## 12-oxophytodienoate reductase 3 (OPR3), Solanum lycopersicum

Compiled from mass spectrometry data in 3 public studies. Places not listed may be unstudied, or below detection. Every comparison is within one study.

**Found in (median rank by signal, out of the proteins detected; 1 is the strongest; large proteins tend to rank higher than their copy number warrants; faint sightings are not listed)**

stamen; no. 1200 of 2100 (1 study)
leaf; no. 1400 of 2100 (1 study)

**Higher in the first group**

300 µM MnCl2 vs 4.6 µM MnCl2 (8 days), in xylem sap of hydroponically grown tomato plants: 1.7× (n=6)